Ferroptosis suppressor protein 1 (aifm2), Danio rerio

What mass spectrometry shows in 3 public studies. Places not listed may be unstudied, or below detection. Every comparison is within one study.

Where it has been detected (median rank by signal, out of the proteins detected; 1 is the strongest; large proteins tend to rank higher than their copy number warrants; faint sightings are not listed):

• PAC2 cells; #300 of 6400 (1 study)
• atrium; #2200 of 5300 (1 study)
• ventricle; #2200 of 5000 (1 study)
• liver; #2200 of 5200 (1 study)